MMP9 – Matrix metalloproteinase-9, Homo sapiens

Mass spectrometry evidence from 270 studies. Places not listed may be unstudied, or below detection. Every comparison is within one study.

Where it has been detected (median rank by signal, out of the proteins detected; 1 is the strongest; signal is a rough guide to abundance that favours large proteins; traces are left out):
- blood neutrophils | no. 28 of 3500 (10 studies, middle half 25 to 30)
- white blood cells | no. 30 of 2100 (2 studies, 22 to 38)
- leukocytes | no. 28 of 880 (1 study)
- neutrophils | no. 67 of 2900 (5 studies, 13 to 300)
- uterine fluid | no. 66 of 2400 (1 study)
- gingival crevicular fluid | no. 43 of 880 (1 study)
- sputum | no. 63 of 1400 (4 studies, 29 to 880)
- gingival crevicular fluid (Homo sapiens with microbial community) | no. 87 of 2500 (1 study)
- cerebral thrombus | no. 47 of 530 (1 study)
- wound fluid | no. 58 of 750 (1 study)
- cerebrospinal fluid (Homo sapiens with Streptococcus pneumoniae) | no. 28 of 160 (1 study)
- pelvis | no. 170 of 5400 (1 study)
- vertebra | no. 210 of 5700 (1 study)
- pelvis bone marrow | no. 270 of 5500 (1 study)
- vertebra bone marrow | no. 300 of 5400 (1 study)
- dental calculus (microbial community with Homo sapiens) | no. 42 of 100 (1 study)
- saliva | no. 99 of 540 (15 studies, middle half 94 to 130)
- thrombus | no. 180 of 1800 (2 studies, 82 to 280)
- drain fluid | no. 170 of 1500 (1 study)
- skull | no. 290 of 4200 (2 studies, 230 to 360)
- surgical drain fluid | no. 190 of 1700 (1 study)
- nasal secretions | no. 190 of 1400 (1 study)
- skull bone marrow | no. 330 of 4300 (1 study)
- mural thrombus | no. 220 of 1700 (1 study)
- saliva (microbial community with Homo sapiens) | no. 180 of 1100 (1 study)
- cervix | no. 130 of 460 (1 study)
- bronchoalveolar lavage fluid (Homo sapiens with Severe acute respiratory syndrome coronavirus 2) | no. 170 of 720 (1 study)
- ocular surface | no. 250 of 1600 (1 study)
- dental plaque (microbial community with Homo sapiens) | no. 320 of 2500 (1 study)
- spleen | no. 370 of 3200 (1 study)
- carotid atherosclerotic plaque | no. 450 of 4400 (1 study)
- vagina (microbial community with Homo sapiens) | no. 160 of 520 (1 study)
- feces (microbial community with Homo sapiens) | no. 310 of 1600 (1 study)
- vertebral bone marrow | no. 230 of 760 (1 study)
- low-density neutrophils | no. 480 of 3200 (1 study)
- sonicate fluid | no. 400 of 1900 (2 studies, 300 to 510)
- bronchoalveolar lavage fluid | no. 420 of 1800 (5 studies, 180 to 1200)
- bone marrow plasma cells | no. 660 of 4400 (2 studies, 610 to 700)
- kidney stone | no. 200 of 400 (1 study)
- lung alveoli | no. 430 of 1700 (1 study)
- bile | no. 490 of 2000 (2 studies, 340 to 640)
- occipital artery | no. 710 of 4200 (1 study)
- decidua | no. 500 of 1900 (1 study)
- monocyte-derived macrophages | no. 850 of 5000 (8 studies, middle half 680 to 970)
- skin | no. 710 of 3400 (5 studies, 250 to 1800)
- blood serum | no. 280 of 470 (6 studies, 200 to 890)
- alveoli | no. 500 of 1400 (1 study)
- metastatic pancreatic ductal adenocarcinoma tumor | no. 1100 of 7000 (1 study)
- pleura | no. 1000 of 5500 (1 study)
- macrophages | no. 850 of 3600 (2 studies, 480 to 1200)
- tumor-associated macrophages | no. 1000 of 4700 (2 studies, 910 to 1100)
- synovial fluid | no. 330 of 490 (1 study)
- head and neck squamous cell carcinoma tumor | no. 1400 of 9200 (1 study)
- blood plasma | no. 470 of 960 (2 studies, 450 to 480)
- THP-1 macrophages | no. 1100 of 5200 (6 studies, 460 to 2300)
- arterial media | no. 400 of 670 (1 study)
- pancreatic tumor | no. 1100 of 5100 (4 studies, 840 to 2000)
- cerebrospinal fluid | no. 470 of 870 (3 studies, 200 to 500)
- urine | no. 720 of 1700 (6 studies, 400 to 930)
- carotid artery | no. 810 of 2200 (1 study)
- circulating osteoprogenitor cells | no. 980 of 2900 (1 study)
- mature scar | no. 720 of 1400 (1 study)
- oral squamous cell carcinoma tissue | no. 790 of 1700 (1 study)
- liver metastasis | no. 1600 of 7000 (1 study)
- colorectal tumor | no. 1200 of 4000 (5 studies, 860 to 3100)
- oral squamous cell carcinoma | no. 1300 of 4600 (1 study)
- microglia | no. 1700 of 7200 (1 study)
- bile duct | no. 1100 of 2800 (2 studies, 580 to 1600)
- amniotic fluid | no. 870 of 1800 (1 study)
- blood | no. 990 of 2200 (2 studies, 300 to 1700)
- lung | no. 1200 of 3200 (8 studies, middle half 690 to 1700)
- colon | no. 1600 of 5800 (2 studies, 64 to 3200)
- distal colon | no. 870 of 1600 (1 study)
- HBLAK cells | no. 1100 of 2400 (1 study)
- pancreatic tumor stroma | no. 990 of 1900 (1 study)
- ovarian carcinoma | no. 1500 of 4400 (1 study)
- tumor | no. 1800 of 6200 (1 study)
- NB4 cells | no. 1800 of 6000 (1 study)
- epithelium overlying fibroblastic foci | no. 1200 of 2500 (1 study)
- melanoma | no. 1800 of 6100 (2 studies, 1500 to 2100)
- 3D bone model | no. 1400 of 3300 (1 study)
- proximal colon | no. 940 of 1600 (1 study)
- small airway | no. 1200 of 2600 (1 study)
- adrenal medulla | no. 1200 of 2400 (1 study)
- rectal cancer | no. 1600 of 4000 (1 study)
- THP-1 macrophages (Homo sapiens with Vaccinia virus) | no. 2200 of 7200 (1 study)
- pancreatic tumor epithelium | no. 1500 of 3200 (1 study)
- iPSC-derived macrophages | no. 2100 of 6400 (2 studies, 690 to 3500)
- temporal artery | no. 1700 of 4200 (1 study)
- tear fluid | no. 1500 of 3100 (4 studies, 1200 to 1700)
- peripheral blood mononuclear cells | no. 2100 of 5900 (5 studies, 1100 to 3500)
- thoracic aorta | no. 2200 of 6800 (1 study)
- Burkitt lymphoma tumor | no. 1900 of 4900 (1 study)
- colon submucosa/wall | no. 1600 of 3000 (1 study)
- luminal progenitor cells | no. 2200 of 5800 (1 study)
- medulloblastoma | no. 2600 of 8200 (1 study)
- metastatic tumor | no. 1300 of 2100 (1 study)
- monocytes | no. 1700 of 3400 (1 study)
- medulloblastoma tumor | no. 2600 of 8300 (1 study)
- craniopharyngioma | no. 1800 of 3600 (1 study)
- urinary bladder | no. 2100 of 4600 (1 study)
- acute myeloid leukemia cells | no. 2000 of 4300 (1 study)
- peripheral blood leukemia cells | no. 2400 of 5500 (1 study)
- exocrine pancreas | no. 2700 of 6700 (1 study)
- lung tumor | no. 2500 of 5700 (4 studies, 1900 to 3000)
- HGEK-16 gingival keratinocytes (Homo sapiens with Aggregatibacter actinomycetemcomitans) | no. 1900 of 3300 (1 study)
- meninges | no. 1900 of 3100 (1 study)
- organotypic epidermis | no. 2700 of 6700 (1 study)
- tonsil | no. 2400 of 5000 (1 study)
- melanoma tumor | no. 1800 of 2700 (1 study)
- visceral adipose tissue | no. 1700 of 2500 (1 study)
- liver | no. 2400 of 4700 (11 studies, middle half 1900 to 2700)
- ileum | no. 2100 of 3500 (1 study)
- fibroblastic foci | no. 1900 of 2700 (1 study)
- pancreatic stroma | no. 2600 of 5300 (1 study)
- stratum corneum | no. 2200 of 3500 (1 study)
- hepatic stellate cells | no. 2900 of 6400 (1 study)
- peripheral blood AML blasts | no. 2800 of 5500 (1 study)
- bronchial epithelial cells (Homo sapiens with Severe acute respiratory syndrome coronavirus 2) | no. 2700 of 5400 (1 study)
- colon organoids | no. 3600 of 7500 (1 study)
- bronchial epithelial cells (Homo sapiens with Severe acute respiratory syndrome-related coronavirus) | no. 3200 of 5400 (1 study)
- brain | no. 3500 of 6300 (1 study)
- hepatocytes | no. 3200 of 5200 (1 study)
- exocrine pancreas parenchyma | no. 3500 of 5900 (1 study)
- breast | no. 3900 of 6600 (2 studies, 3600 to 4100)
- myocardium | no. 3700 of 6000 (1 study)
- ovarian tumor | no. 4000 of 6800 (2 studies, 3000 to 5000)
- iPSC-derived dopaminergic neurons | no. 4700 of 8800 (1 study)
- skin organoid epidermis | no. 4900 of 7100 (1 study)
- mobilized peripheral blood CD34+ cells | no. 5700 of 8300 (1 study)

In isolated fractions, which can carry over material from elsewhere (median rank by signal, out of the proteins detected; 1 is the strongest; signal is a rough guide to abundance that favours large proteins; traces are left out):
- neutrophils, neutrophil extracellular traps | no. 7 of 640 (1 study)
- keratinocytes, culture medium | no. 19 of 1600 (1 study)
- blood vessel organoids, secretome | no. 41 of 510 (1 study)
- fibroblasts, culture medium | no. 73 of 1300 (1 study)
- bronchoalveolar lavage fluid, depleted of abundant proteins | no. 85 of 1700 (1 study)
- leukocyte- and platelet-rich fibrin, culture medium | no. 63 of 900 (1 study)
- monocyte-derived macrophages, culture medium | no. 74 of 930 (1 study)
- bronchial epithelial cells, mucus | no. 180 of 4000 (1 study)
- amniotic epithelial cells, culture medium | no. 89 of 890 (1 study)
- spinal microtissues, culture medium | no. 87 of 830 (1 study)
- HPDE H6c7 cells, culture medium | no. 73 of 510 (1 study)
- nasal epithelial cells, mucus | no. 200 of 4000 (1 study)
- U937-derived macrophages, culture medium | no. 48 of 180 (1 study)
- THP-1 macrophages, culture medium | no. 130 of 1200 (3 studies, 1 to 230)
- neutrophils, cytosol | no. 120 of 980 (2 studies, 60 to 180)
- saliva, extracellular vesicles | no. 110 of 660 (3 studies, 67 to 170)
- bronchial epithelial cells, apical secretome | no. 100 of 500 (1 study)
- hemodialysis filter membrane eluate, eluate | no. 160 of 1000 (1 study)
- lung, insoluble fraction | no. 230 of 1400 (1 study)
- blood serum, depleted of abundant proteins | no. 250 of 1100 (3 studies, 180 to 320)
- wound fluid, peptide fraction (<30 kDa filtrate) | no. 230 of 840 (1 study)
- HBEC34-KT cells, culture medium | no. 600 of 5000 (1 study)
- HPDE cells, culture medium | no. 410 of 2000 (1 study)
- blood plasma, depleted of abundant proteins | no. 470 of 1600 (3 studies, 170 to 530)
- BxPC-3 cells, culture medium | no. 630 of 2600 (1 study)
- plasma cells, cell surface | no. 980 of 3500 (1 study)
- adipose-derived mesenchymal stromal cells, culture medium | no. 1000 of 3700 (2 studies, 150 to 1900)

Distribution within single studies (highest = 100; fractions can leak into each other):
- NB4 cells 100, SET-2 cells 13
- stromal vascular fraction 100, white adipose tissue 29, adipocytes 15

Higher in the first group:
- term vs second trimester gestation [extracellular vesicles isolated from human amniotic fluid]: 2.6-fold (n=6)
- ARDS vs healthy control [sorted CD14++CD16- classical blood monocytes of adults]: 26-fold (n=4)
- 7 days storage vs immediate processing, citrate tube [large extracellular vesicles isolated from blood plasma of healthy adults]: 15-fold (n=3)
- end of surgery vs before surgery [serum of patients undergoing elective major surgery]: 1.7-fold (n=20)
- first postoperative day vs before surgery [serum of patients undergoing elective major surgery]: 2.6-fold (n=20)
- SARS-CoV infection vs mock, both vehicle-treated [primary normal human bronchial epithelial cells (NHBE) grown in culture]: 2.4-fold (n=6)
- SARS-CoV-2 infection vs mock, both vehicle-treated [primary normal human bronchial epithelial cells (NHBE) grown in culture]: 3.6-fold (n=6)
- complicated lesion vs healthy artery [human carotid artery tissue]: quantified only in Complicated lesion (n=5)
- complicated lesion vs atheromatous plaque [human carotid artery tissue]: quantified only in Complicated lesion (n=5)
- primary colorectal carcinoma vs normal adjacent mucosa [colon tissue of patients with metastatic colorectal cancer]: 5.2-fold (n=4)
- colorectal cancer tumor vs adjacent normal tissue [colon tissue from colorectal cancer patients]: 5.1-fold (n=45)
- inflamed Crohn's disease vs non-IBD control [colon mucosa from surgical resections of humans]: 12-fold (n=8)
- colorectal cancer vs adenoma [colorectal carcinoma tissue vs colorectal adenoma tissue]: 2.1-fold (n=30)
- colorectal adenocarcinoma vs matched benign colonic mucosa [colorectal adenocarcinoma tissue of colorectal cancer patients vs colonic mucosa of colorectal cancer patients]: 6.6-fold (n=15)
- Torin vs DMSO [cultured human cells (FamC set)]: 1.5-fold (n=4)
- Torin plus CK2 inhibitor vs Torin alone [cultured human cells (FamC set)]: 1.7-fold (n=4)
- Torin plus ATR inhibitor vs Torin alone [cultured human cells (FamC set)]: 1.5-fold (n=4)
- embryoid body differentiation vs undifferentiated stem cells [embryoid bodies differentiated from human HS980 embryonic stem cells vs human HS980 embryonic stem cells]: 2.3-fold (n=3)
- differentiated glioma cells vs glioma stem-like cells [conditioned medium of patient-derived human glioblastoma cell lines MGG4, MGG6 and MGG8]: quantified only in differentiated cells (n=3)
- ulcer edge vs paired non-involved tissue [ileal biopsies from patients with Crohn's disease]: 4-fold (n=8)
- aneurysm tissue without thrombus vs control aorta [infrarenal abdominal aorta tissue from human adults]: 35-fold (n=5)
- Crohn's disease vs healthy control [intestinal biopsies (ileum or colon) from newly diagnosed, treatment-naive patients and healthy controls]: 7.8-fold (n=67)
- day 17 of differentiation vs day 0 [human induced pluripotent stem cells differentiated into keratinocytes in culture]: 2.8-fold (n=5)
- severe alcohol-related hepatitis vs alcohol-related cirrhosis [RIPA-soluble protein fraction of human liver tissue]: 8.2-fold (n=12)
- severe alcohol-related hepatitis vs alcohol-related cirrhosis [RIPA-insoluble protein fraction of human liver tissue]: 4.7-fold (n=11)
- FGF2 (24 h) vs control [human MCF-7 breast cancer cells]: quantified only in FGF2 24 h (n=3)
- FGF4 (24 h) vs control [human MCF-7 breast cancer cells]: quantified only in FGF4 24 h (n=3)
- extracellular ORF8 (12 h) vs mock [human monocyte-derived M0 macrophages differentiated in culture with M-CSF]: 2.7-fold (n=3)
- extracellular ORF8 (12 h) vs mock [human monocyte-derived M1 macrophages (M-CSF differentiated, then LPS and IFN-γ for 2 days)]: 1.6-fold (n=3)
- extracellular ORF8 (48 h) vs mock [human monocyte-derived M0 macrophages differentiated in culture with M-CSF]: 1.7-fold (n=3)
- extracellular ORF8 (48 h) vs mock [human monocyte-derived M1 macrophages (M-CSF differentiated, then LPS and IFN-γ for 2 days)]: 3.6-fold (n=3)
- CAF-induced MDSC vs immature dendritic cells [monocyte-derived myeloid cells from healthy human blood donors]: 41-fold (n=3)
- periodontitis vs periodontally healthy [whole saliva of adults aged 55-64 years]: 1.5-fold (n=15)
- skin incision vs contralateral non-incised skin [skin biopsies of human volunteers]: 3-fold (n=21)
- 2 days after wounding vs 1 day after wounding [full-thickness skin biopsies from leg wounds of healthy older adults]: 5.3-fold (n=14)
- 7 days after wounding vs 1 day after wounding [full-thickness skin biopsies from leg wounds of healthy older adults]: 2.3-fold (n=14)
- periprosthetic joint infection vs non-infectious arthroplasty failure [sonicate fluid from arthroplasty components removed at revision surgery from people]: 3.1-fold (n=24)
- postoperative leakage vs no leakage, day 3 after surgery [postoperative abdominal drain fluid from patients after pancreatic surgery]: 2.7-fold (n=14)
- PMA (24 h) vs untreated, in CAPN2 knockout cells [human CAPN2-knockout THP-1 cells]: 17-fold (n=4)
- LPS + IFNγ (48 h) vs PBS control [PMA-differentiated human THP-1 macrophages]: 40-fold (n=4)
- PMA-differentiated M0 macrophages vs undifferentiated THP-1 monocytes [PMA-differentiated human THP-1 macrophages vs human THP-1 cells]: quantified only in M0 (n=3)
- stage T1 grade 2-3 vs stage Ta grade 1 tumours [urothelial bladder cancer tissue from patients]: 11-fold (n=6)
- reconditioning with whole blood vs decellularized [tissue-engineered human veins]: 4.2-fold (n=15)

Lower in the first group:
- adrenocortical tumour vs normal adrenal tissue [adrenal gland tissue from children]: 1.7-fold (n=32)
- chronic granulomatous disease vs healthy [purified blood neutrophil granulocytes from humans]: 1.8-fold (n=5)
- Inflachromene (5 days) vs untreated [proliferative early-passage human IMR90 lung fibroblasts]: quantified only in untreated (n=3)
- serum starvation (0.01% FBS, 1 day) vs complete medium [proliferative early-passage human IMR90 lung fibroblasts]: quantified only in untreated (n=3)
- hydrogen peroxide (2 h, lysed 24 h later) vs untreated [proliferative early-passage human IMR90 lung fibroblasts]: 1.7-fold (n=3)
- passage 0 vs day 17 of differentiation [human induced pluripotent stem cells differentiated into keratinocytes in culture]: 11-fold (n=5)
- hepatocellular carcinoma vs intrahepatic cholangiocarcinoma on normal liver [fresh-frozen tumour tissue from patients with liver or bile duct cancers]: 5.3-fold (n=6)
- TGF-β1 vs untreated [conditioned medium of human LX-2 hepatic stellate cell line]: 1.7-fold (n=4)
- M2a vs M1 polarization, both in 2D culture [human macrophages cultured on type I collagen]: 12-fold (n=2)
- palbociclib (7 days) vs DMSO [serum-free culture medium of human MDA-MB-231 breast cancer cells]: 1.4-fold (n=3)
- M1 polarization (LPS + IFN-gamma) vs M2 polarization (IL-4 + IL-13) [in vitro polarized macrophages derived from blood monocytes of healthy donors]: 11-fold (n=3)
- PAR2 agonist AC 264613 (100 µM, 3 h) vs untreated [neutrophil extracellular traps released by human blood neutrophils]: 2.6-fold (n=3)
- blood frozen at -80 °C for 21 days vs fresh, extruded vesicles [erythrocyte membrane vesicles extruded from ghosts of human donor erythrocytes]: 1.9-fold (n=3)
- MVA infection (4 h) vs mock-infected (4 h) [PMA-differentiated human THP-1 macrophages]: 3-fold (n=2)
- MVA infection (12 h) vs mock-infected (12 h) [PMA-differentiated human THP-1 macrophages]: 5.4-fold (n=2)
- MVA infection with cytosine arabinoside (12 h) vs mock-infected (12 h) [PMA-differentiated human THP-1 macrophages]: 4.7-fold (n=2)
- heat-inactivated MVA (12 h) vs mock-infected (12 h) [PMA-differentiated human THP-1 macrophages]: 1.6-fold (n=2)

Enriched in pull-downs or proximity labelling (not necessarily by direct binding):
- anti-IGF2BP3 pull-down vs control IgG, DMSO vehicle [anti-IGF2BP3 or control IgG immunoprecipitates from human HCT116 cells]: quantified only in IGF2BP3 DMSO (n=3)
- anti-IGF2BP3 pull-down vs control IgG, tunicamycin [anti-IGF2BP3 or control IgG immunoprecipitates from human HCT116 cells]: quantified only in IGF2BP3 tunicamycin (n=3)
- anti-IGF2BP3 pull-down with RNase wash vs control IgG, DMSO vehicle [anti-IGF2BP3 or control IgG immunoprecipitates from human HCT116 cells]: quantified only in IGF2BP3 DMSO RNase (n=3)

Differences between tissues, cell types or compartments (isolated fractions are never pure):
- primary adipocytes vs stromal vascular fraction [Homo sapiens]: 6.8-fold lower (n=7)
- isolated cerebral vessels vs bulk cortical tissue [cortical brain tissue of healthy adult humans]: quantified only in Isolated vessels (n=4)
- dermal stromal cell secretome vs adipose stromal cell secretome [Homo sapiens culture medium]: 230-fold lower (n=3)
- epithelium overlying fibroblastic foci vs IPF alveoli [laser-capture microdissected formalin-fixed lung tissue from humans]: 2.2-fold lower (n=11)
- fibroblastic foci vs IPF alveoli [laser-capture microdissected formalin-fixed lung tissue from humans]: 6.4-fold lower (n=12)
- low-density vs normal-density neutrophils, both from G-CSF-treated donors [Homo sapiens]: 12-fold lower (n=6)
- low-density vs normal-density neutrophils, both after surgery [Homo sapiens]: 2.4-fold lower (n=4)
- whole adipose tissue vs stromal vascular fraction [Homo sapiens]: 3.3-fold lower (n=7)